Title: NDUFV1, NADH dehydrogenase [ubiquinone] flavoprotein 1, mitochondrial, Macaca mulatta [G7NBW8]

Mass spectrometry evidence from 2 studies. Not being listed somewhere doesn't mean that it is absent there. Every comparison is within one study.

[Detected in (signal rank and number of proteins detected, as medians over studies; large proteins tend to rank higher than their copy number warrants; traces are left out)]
- heart [no. 96 of 3300 (1 study)]
- supramarginal gyrus [no. 230 of 6200 (1 study)]
- kidney [no. 240 of 5900 (1 study)]
- superior temporal gyrus [no. 250 of 6000 (1 study)]
- hypothalamus [no. 260 of 6100 (1 study)]
- frontal pole [no. 270 of 6000 (1 study)]
- hippocampus [no. 300 of 5800 (1 study)]
- pituitary gland [no. 400 of 7200 (1 study)]
- adrenal gland [no. 420 of 7100 (1 study)]
- skeletal muscle [no. 230 of 2000 (1 study)]
- ileocecum [no. 500 of 5300 (1 study)]
- pancreas [no. 510 of 5300 (1 study)]
- thymus [no. 590 of 6800 (1 study)]
- cecum [no. 580 of 6500 (1 study)]
- liver [no. 530 of 4900 (1 study)]
- stomach [no. 620 of 6600 (1 study)]
- duodenum [no. 590 of 5900 (1 study)]
- dorsolateral prefrontal cortex [no. 300 of 1100 (1 study)]
- primary visual cortex [no. 330 of 1200 (1 study)]
- fallopian tube [no. 760 of 6400 (1 study)]
- carotid artery [no. 680 of 4500 (1 study)]
- skin of back [no. 820 of 5300 (1 study)]
- aortic arch [no. 790 of 4800 (1 study)]
- spleen [no. 950 of 6400 (1 study)]
- thyroid gland [no. 840 of 5000 (1 study)]
- entorhinal cortex [no. 430 of 1300 (1 study)]
- femoral artery [no. 780 of 3500 (1 study)]
- facial skin [no. 780 of 3400 (1 study)]
- uterus [no. 1100 of 4800 (1 study)]
- femoral vein [no. 990 of 3300 (1 study)]
- ovary [no. 1200 of 4400 (1 study)]
- lung [no. 1700 of 6200 (1 study)]